== Putative vesicle-associated membrane protein (C4B63_31g54), Trypanosoma cruzi [A0A2V2VEA2] ==

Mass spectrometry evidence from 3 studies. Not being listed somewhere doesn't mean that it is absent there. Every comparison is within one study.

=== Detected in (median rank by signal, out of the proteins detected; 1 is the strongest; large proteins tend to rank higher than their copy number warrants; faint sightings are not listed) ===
- cultured cells (Trypanosoma cruzi with Rattus norvegicus); no. 84 of 3100 (1 study)
- trypomastigotes; no. 550 of 2300 (1 study)
- cultured cells; no. 760 of 3200 (1 study)

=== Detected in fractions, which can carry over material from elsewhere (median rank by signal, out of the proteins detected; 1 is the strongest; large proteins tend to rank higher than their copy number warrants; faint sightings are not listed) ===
- cultured cells, soluble fraction; no. 290 of 2000 (1 study)

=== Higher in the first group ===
- metacyclic trypomastigotes vs epimastigotes, in Trypanosoma cruzi Sylvio X10 metacyclic trypomastigotes purified from culture vs Trypanosoma cruzi Sylvio X10 epimastigotes from axenic culture: 1.8-fold (n=4)
- amastigotes vs epimastigotes, in Trypanosoma cruzi Sylvio X10 amastigotes purified from infected H9-C2 cardiomyocyte cultures vs Trypanosoma cruzi Sylvio X10 epimastigotes from axenic culture: 5.7-fold (n=4)
- cell-derived trypomastigotes vs epimastigotes, in Trypanosoma cruzi Sylvio X10 cell culture-derived trypomastigotes from infected H9-C2 cardiomyocyte cultures vs Trypanosoma cruzi Sylvio X10 epimastigotes from axenic culture: 2.4-fold (n=4)